H/ACA ribonucleoprotein complex non-core subunit NAF1 (NAF1) in Gallus gallus

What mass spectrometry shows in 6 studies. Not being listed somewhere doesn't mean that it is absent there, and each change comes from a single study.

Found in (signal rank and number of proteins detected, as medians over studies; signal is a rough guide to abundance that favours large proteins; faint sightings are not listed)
  DT40 cells [#3200 of 5100 (2 studies, 2600 to 3800)]
  bursa of Fabricius (Gallus gallus with Reticuloendotheliosis virus) [#3400 of 5600 (1 study)]
  midbrain [#3600 of 5800 (1 study)]

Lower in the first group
  chondrogenic micromass cultures from chicken embryonic limb bud chondroprogenitor cells; day 6 vs day 1 of chondrogenic culture: 1.6x (n=3)

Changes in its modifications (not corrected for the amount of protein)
  S38 phosphorylation (F1NWY4): chicken embryos (blastoderm); 4 h incubation at 37.8 °C vs diapause: 1.4x higher (n=3)